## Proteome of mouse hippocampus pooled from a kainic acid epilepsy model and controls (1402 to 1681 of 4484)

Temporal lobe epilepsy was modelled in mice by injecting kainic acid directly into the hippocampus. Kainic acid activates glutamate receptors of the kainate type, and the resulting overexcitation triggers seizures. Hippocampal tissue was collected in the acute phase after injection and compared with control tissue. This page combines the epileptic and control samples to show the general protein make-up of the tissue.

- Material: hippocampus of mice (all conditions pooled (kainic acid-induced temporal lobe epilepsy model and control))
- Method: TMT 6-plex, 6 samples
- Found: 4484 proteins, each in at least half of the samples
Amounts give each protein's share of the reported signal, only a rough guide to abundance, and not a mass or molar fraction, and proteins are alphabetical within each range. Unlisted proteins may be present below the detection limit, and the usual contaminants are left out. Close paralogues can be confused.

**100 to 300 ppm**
- Aamdc – Mth938 domain-containing protein
- Abcb7 – Iron-sulfur clusters transporter ABCB7, mitochondrial
- Abcb8 – Mitochondrial potassium channel ATP-binding subunit
- Abce1 – ATP-binding cassette sub-family E member 1
- Abcg2 – Broad substrate specificity ATP-binding cassette transporter ABCG2
- Acad8 – Isobutyryl-CoA dehydrogenase, mitochondrial
- Acbd3 – Golgi resident protein GCP60
- Acss2 – Acetyl-coenzyme A synthetase, cytoplasmic
- Actr1a – Alpha-centractin
- Acyp2 – Acylphosphatase-2
- Adam11 – Disintegrin and metalloproteinase domain-containing protein 11
- Ado – 2-aminoethanethiol dioxygenase
- Adprh – ADP-ribosylhydrolase ARH1
- Agap3 – Arf-GAP with GTPase, ANK repeat and PH domain-containing protein 3
- Ak4 – Adenylate kinase 4, mitochondrial
- Aldh18a1 – Delta-1-pyrroline-5-carboxylate synthase
- Aldh1b1 – Aldehyde dehydrogenase X, mitochondrial
- Anxa11 – Annexin A11
- Ap1m1 – AP-1 complex subunit mu-1
- Api5 – Apoptosis inhibitor 5
- Apmap – Adipocyte plasma membrane-associated protein
- Arf5 – ADP-ribosylation factor 5
- Arfgef1 – Brefeldin A-inhibited guanine nucleotide-exchange protein 1
- Armc1 – Armadillo repeat-containing protein 1
- Armc8 – Armadillo repeat-containing protein 8
- Armt1 – Damage-control phosphatase ARMT1
- Arpc5 – Actin-related protein 2/3 complex subunit 5
- Arsb – Arylsulfatase B
- Astn1 – Astrotactin-1
- Atg7 – Ubiquitin-like modifier-activating enzyme ATG7
- Atp5if1 – ATPase inhibitor, mitochondrial
- Bcs1l – Mitochondrial chaperone BCS1
- Braf – Serine/threonine-protein kinase B-raf
- Brsk1 – Serine/threonine-protein kinase BRSK1
- Brsk2 – Serine/threonine-protein kinase BRSK2
- Bub3 – Mitotic checkpoint protein BUB3
- Bzw1 – eIF5-mimic protein 2
- C1qbp – Complement component 1 Q subcomponent-binding protein, mitochondrial
- Ca8 – Carbonic anhydrase-related protein
- Cacybp – Calcyclin-binding protein
- Cadps2 – Calcium-dependent secretion activator 2
- Camk2d – Calcium/calmodulin-dependent protein kinase type II subunit delta
- Capns1 – Calpain small subunit 1
- Ccdc6 – Coiled-coil domain-containing protein 6
- Cdv3 – Protein CDV3
- Cenpv – Centromere protein V
- Cetn2 – Centrin-2
- Chl1 – Neural cell adhesion molecule L1-like protein
- Chmp4b – Charged multivesicular body protein 4b
- Ckm – Creatine kinase M-type
- Clint1 – Clathrin interactor 1
- Clpb – Mitochondrial disaggregase
- Col1a2 – Collagen alpha-2(I) chain
- Copb1 – Coatomer subunit beta
- Cops7a – COP9 signalosome complex subunit 7a
- Coq9 – Ubiquinone biosynthesis protein COQ9, mitochondrial
- Cp – Ceruloplasmin
- Crat – Carnitine O-acetyltransferase
- Crip2 – Cysteine-rich protein 2
- Crocc – Rootletin
- Ctnnd1 – Catenin delta-1
- Ctps1 – CTP synthase 1
- Cul4b – Cullin-4B
- Cyb5r1 – NADH-cytochrome b5 reductase 1
- Cyld – Ubiquitin carboxyl-terminal hydrolase CYLD
- Czib – CXXC motif containing zinc binding protein
- Daam1 – Disheveled-associated activator of morphogenesis 1
- Dbi – Acyl-CoA-binding protein
- Dbnl – Drebrin-like protein
- Dctn4 – Dynactin subunit 4
- Diaph1 – Protein diaphanous homolog 1
- Dip2a – Disco-interacting protein 2 homolog A
- Dnajc11 – DnaJ homolog subfamily C member 11
- Eftud2 – 116 kDa U5 small nuclear ribonucleoprotein component
- Eif3f – Eukaryotic translation initiation factor 3 subunit F
- Eif4a3 – Eukaryotic initiation factor 4A-III
- Eif4g2 – Eukaryotic translation initiation factor 4 gamma 2
- Elp1 – Elongator complex protein 1
- Eml2 – Echinoderm microtubule-associated protein-like 2
- Ephb2 – Ephrin type-B receptor 2
- Epm2aip1 – EPM2A-interacting protein 1
- Eps15 – Epidermal growth factor receptor substrate 15
- Eri3 – ERI1 exoribonuclease 3
- Etf1 – Eukaryotic peptide chain release factor subunit 1
- Ewsr1 – RNA-binding protein EWS
- Exoc2 – Exocyst complex component 2
- Exoc3 – Exocyst complex component 3
- Exoc4 – Exocyst complex component 4
- Fabp3 – Fatty acid-binding protein, heart
- Fah – Fumarylacetoacetase
- Fam114a2 – Protein FAM114A2
- Fbxo2 – F-box only protein 2
- Fcgrt – IgG receptor FcRn large subunit p51
- Folh1 – Glutamate carboxypeptidase 2
- Fry – Protein furry homolog
- Fyn – Tyrosine-protein kinase Fyn
- G3bp2 – Ras GTPase-activating protein-binding protein 2
- Ggt7 – Glutathione hydrolase 7
- Gna11 – Guanine nucleotide-binding protein subunit alpha-11
- Gng3 – Guanine nucleotide-binding protein G(I)/G(S)/G(O) subunit gamma-3
- Gnl1 – Guanine nucleotide-binding protein-like 1
- Grk2 – Beta-adrenergic receptor kinase 1
- Gss – Glutathione synthetase
- Gsta4 – Glutathione S-transferase A4
- H3-3a/H3-5/H3c2/… – Histone H3.3
- Hint1 – Adenosine 5'-monophosphoramidase HINT1
- Hmga1 – High mobility group protein HMG-I/HMG-Y
- Hmgcl – Hydroxymethylglutaryl-CoA lyase, mitochondrial
- Hmox2 – Heme oxygenase 2
- Hnrnpll – Heterogeneous nuclear ribonucleoprotein L-like
- Hook3 – Protein Hook homolog 3
- Hprt1 – Hypoxanthine-guanine phosphoribosyltransferase
- Hsd17b11 – Estradiol 17-beta-dehydrogenase 11
- Hsd17b12 – Very-long-chain 3-oxoacyl-CoA reductase
- Hycc2 – Hyccin 2
- Igkc – Immunoglobulin kappa constant
- Impact – Protein IMPACT
- Ipo7 – Importin-7
- Iscu – Iron-sulfur cluster assembly enzyme ISCU
- Itgb1 – Integrin beta-1
- Kcnd2 – A-type voltage-gated potassium channel KCND2
- Kcnj10 – ATP-sensitive inward rectifier potassium channel 10
- Kcnma1 – Calcium-activated potassium channel subunit alpha-1
- Kif3b – Kinesin-like protein KIF3B
- Kif5a – Kinesin heavy chain isoform 5A
- Lactb – Serine beta-lactamase-like protein LACTB, mitochondrial
- Lrrc59 – Leucine-rich repeat-containing protein 59
- Luc7l3 – Luc7-like protein 3
- Map7d1 – MAP7 domain-containing protein 1
- Mark1 – Serine/threonine-protein kinase MARK1
- Mark2 – Serine/threonine-protein kinase MARK2
- Mccc1 – Methylcrotonoyl-CoA carboxylase subunit alpha, mitochondrial
- Mlec – Malectin
- Mrpl12 – Large ribosomal subunit protein bL12m
- Msra – Mitochondrial peptide methionine sulfoxide reductase
- Mt1 – Metallothionein-1
- Mtx1 – Metaxin-1
- Mydgf – Myeloid-derived growth factor
- Naa15 – N-alpha-acetyltransferase 15, NatA auxiliary subunit
- Naca – Nascent polypeptide-associated complex subunit alpha
- Nans – N-acetylneuraminate-9-phosphate synthase
- Nap1l1 – Nucleosome assembly protein 1-like 1
- Nap1l4 – Nucleosome assembly protein 1-like 4
- Naxd – ATP-dependent (S)-NAD(P)H-hydrate dehydratase
- Ndrg1 – Protein NDRG1
- Ndufa13 – NADH dehydrogenase [ubiquinone] 1 alpha subcomplex subunit 13
- Ndufb11 – NADH dehydrogenase [ubiquinone] 1 beta subcomplex subunit 11, mitochondrial
- Ndufb7 – NADH dehydrogenase [ubiquinone] 1 beta subcomplex subunit 7
- Necab2 – N-terminal EF-hand calcium-binding protein 2
- Nid1 – Nidogen-1
- Nmt1 – Glycylpeptide N-tetradecanoyltransferase 1
- Nploc4 – Nuclear protein localization protein 4 homolog
- Nrgn – Neurogranin
- Nudt21 – Cleavage and polyadenylation specificity factor subunit 5
- Oga – Protein O-GlcNAcase
- Olfm1 – Noelin
- Oplah – 5-oxoprolinase
- Paics – Bifunctional phosphoribosylaminoimidazole carboxylase/phosphoribosylaminoimidazole succinocarboxamide synthetase
- Paip1 – Polyadenylate-binding protein-interacting protein 1
- Pam – Peptidyl-glycine alpha-amidating monooxygenase
- Pcyt2 – Ethanolamine-phosphate cytidylyltransferase
- Pde4a – 3',5'-cyclic-AMP phosphodiesterase 4A
- Pdk1 – [Pyruvate dehydrogenase (acetyl-transferring)] kinase isozyme 1, mitochondrial
- Pdp1 – [Pyruvate dehydrogenase [acetyl-transferring]]-phosphatase 1, mitochondrial
- Pfdn1 – Prefoldin subunit 1
- Pgls – 6-phosphogluconolactonase
- Phactr1 – Phosphatase and actin regulator 1
- Pik3c3 – Phosphatidylinositol 3-kinase catalytic subunit type 3
- Pik3r4 – Phosphoinositide 3-kinase regulatory subunit 4
- Pitpnm1 – Membrane-associated phosphatidylinositol transfer protein 1
- Plxnb2 – Plexin-B2
- Pmpcb – Mitochondrial-processing peptidase subunit beta
- Pnpo – Pyridoxine-5'-phosphate oxidase
- Ppm1g – Protein phosphatase 1G
- Prdx5 – Peroxiredoxin-5, mitochondrial
- Prkcd – Protein kinase C delta type
- Prmt1 – Protein arginine N-methyltransferase 1
- Prpf19 – Pre-mRNA-processing factor 19
- Prxl2a – Peroxiredoxin-like 2A
- Psat1 – Phosphoserine aminotransferase
- Psmb4 – Proteasome subunit beta type-4
- Psmd14 – 26S proteasome non-ATPase regulatory subunit 14
- Psmd5 – 26S proteasome non-ATPase regulatory subunit 5
- Psmd7 – 26S proteasome non-ATPase regulatory subunit 7
- Psmd8 – 26S proteasome non-ATPase regulatory subunit 8
- Ptbp2 – Polypyrimidine tract-binding protein 2
- Ptges3 – Prostaglandin E synthase 3
- Ptk2 – Focal adhesion kinase 1
- Ptp4a2 – Protein tyrosine phosphatase type IVA 2
- Ptprn – Receptor-type tyrosine-protein phosphatase-like N
- Puf60 – Poly(U)-binding-splicing factor PUF60
- Rab21 – Ras-related protein Rab-21
- Rab31 – Ras-related protein Rab-31
- Rab3gap1 – Rab3 GTPase-activating protein catalytic subunit
- Rab4b – Ras-related protein Rab-4B
- Rbm14 – RNA-binding protein 14
- Rbp1 – Retinol-binding protein 1
- Rhob – Rho-related GTP-binding protein RhoB
- Rnf157 – E3 ubiquitin ligase Rnf157
- Rnmt – mRNA cap guanine-N(7) methyltransferase
- Rpl10a – Large ribosomal subunit protein uL1
- Rpl11 – Large ribosomal subunit protein uL5
- Rpl13 – Large ribosomal subunit protein eL13
- Rpl17 – Large ribosomal subunit protein uL22
- Rpl18a – Large ribosomal subunit protein eL20
- Rpl26 – Large ribosomal subunit protein uL24
- Rpl30 – Large ribosomal subunit protein eL30
- Rpl34 – Large ribosomal subunit protein eL34
- Rpl8 – Large ribosomal subunit protein uL2
- Rpl9 – Large ribosomal subunit protein uL6
- Rps14 – Small ribosomal subunit protein uS11
- Rps18 – Small ribosomal subunit protein uS13
- Rps20 – Small ribosomal subunit protein uS10
- Rps24 – Small ribosomal subunit protein eS24
- Rps25 – Small ribosomal subunit protein eS25
- Rps27 – Small ribosomal subunit protein eS27
- Rps28 – Small ribosomal subunit protein eS28
- Rps3a – Small ribosomal subunit protein eS1
- Ruvbl1 – RuvB-like 1
- Sae1 – SUMO-activating enzyme subunit 1
- Sardh – Sarcosine dehydrogenase, mitochondrial
- Scn1a – Sodium channel protein type 1 subunit alpha
- Scn2b – Sodium channel regulatory subunit beta-2
- Sec13 – Protein SEC13 homolog
- Sec22b – Vesicle-trafficking protein SEC22b
- Septin2 – Septin-2
- Serpina3k – Serine protease inhibitor A3K
- Serpinb1a – Leukocyte elastase inhibitor A
- Sf3a3 – Splicing factor 3A subunit 3
- Sgta – Small glutamine-rich tetratricopeptide repeat-containing protein alpha
- Sh3bgrl – Adapter Sh3bgrl
- Sh3bgrl3 – SH3 domain-binding glutamic acid-rich-like protein 3
- Slc1a3 – Excitatory amino acid transporter 1
- Slc25a18 – Mitochondrial glutamate carrier 2
- Slc25a25 – Mitochondrial adenyl nucleotide antiporter SLC25A25
- Smarcc2 – SWI/SNF complex subunit SMARCC2
- Smc1a – Structural maintenance of chromosomes protein 1A
- Smc3 – Structural maintenance of chromosomes protein 3
- Snrpd2 – Small nuclear ribonucleoprotein Sm D2
- Snx4 – Sorting nexin-4
- Sorbs1 – Sorbin and SH3 domain-containing protein 1
- Sorbs2 – Sorbin and SH3 domain-containing protein 2
- Sorcs2 – VPS10 domain-containing receptor SorCS2
- Spock2 – Testican-2
- Srsf5 – Serine/arginine-rich splicing factor 5
- Stoml2 – Stomatin-like protein 2, mitochondrial
- Stxbp3 – Syntaxin-binding protein 3
- Stxbp5 – Syntaxin-binding protein 5
- Sugt1 – Protein SGT1 homolog
- Tagln2 – Transgelin-2
- Tbc1d10b – TBC1 domain family member 10B
- Tfrc – Transferrin receptor protein 1
- Th – Tyrosine 3-monooxygenase
- Tmem65 – Transmembrane protein 65
- Tmod1 – Tropomodulin-1
- Tmpo – Lamina-associated polypeptide 2, isoforms beta/delta/epsilon/gamma
- Tmx2 – Thioredoxin-related transmembrane protein 2
- Tnc – Tenascin
- Tnik – Traf2 and NCK-interacting protein kinase
- Tnpo2 – Transportin-2
- Tnpo3 – Transportin-3
- Tollip – Toll-interacting protein
- Tpd52l2 – Tumor protein D54
- Trap1 – Heat shock protein 75 kDa, mitochondrial
- Trim46 – Tripartite motif-containing protein 46
- Tsc1 – Hamartin
- Tspan2 – Tetraspanin-2
- Ttc1 – Tetratricopeptide repeat protein 1
- Tuba4a – Tubulin alpha-4A chain
- Tuba8 – Tubulin alpha-8 chain
- Tubb2a – Tubulin beta-2A chain
- Uba2 – SUMO-activating enzyme subunit 2
- Ube2i – SUMO-conjugating enzyme UBC9
- Ube2l3 – Ubiquitin-conjugating enzyme E2 L3
- Ube3a – Ubiquitin-protein ligase E3A
- Vapb – Vesicle-associated membrane protein-associated protein B
- Vdac3 – Non-selective voltage-gated ion channel VDAC3
- Vps13a – Intermembrane lipid transfer protein VPS13A
- Vps33b – Vacuolar protein sorting-associated protein 33B
- Vps50 – Syndetin